SAUSA300_1894, Nicotinate phosphoribosyltransferase, Staphylococcus aureus

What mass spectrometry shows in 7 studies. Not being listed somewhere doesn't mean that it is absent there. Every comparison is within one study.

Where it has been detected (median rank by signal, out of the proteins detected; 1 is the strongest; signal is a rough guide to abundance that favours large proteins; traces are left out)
* cultured cells [rank 450 of 1400 (7 studies, 330 to 550)]

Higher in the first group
* 6 h vs 3 h of growth, in secreted proteins from Staphylococcus aureus USA300 LAC cultures grown in TSB: 1.6-fold (n=4)

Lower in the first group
* growth on bovine serum vs growth on BHI, in Staphylococcus aureus JE2 (MRSA) cultures grown on agar: 1.7-fold (n=5)
* growth in milk vs growth on BHI, in Staphylococcus aureus JE2 (MRSA) cultures grown on agar: 2.5-fold (n=5)